== AAMDC Adipogenesis associated Mth938 domain containing in Chlorocebus sabaeus ==

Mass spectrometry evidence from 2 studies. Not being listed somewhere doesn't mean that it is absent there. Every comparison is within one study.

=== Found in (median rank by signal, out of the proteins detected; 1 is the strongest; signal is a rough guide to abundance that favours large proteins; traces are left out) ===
- Vero E6 cells (Chlorocebus sabaeus with Severe acute respiratory syndrome coronavirus 2)  rank 2100 of 4300 (1 study)
- Vero E6 cells  rank 2500 of 4000 (1 study)
- COS-7 cells  rank 5300 of 7900 (1 study)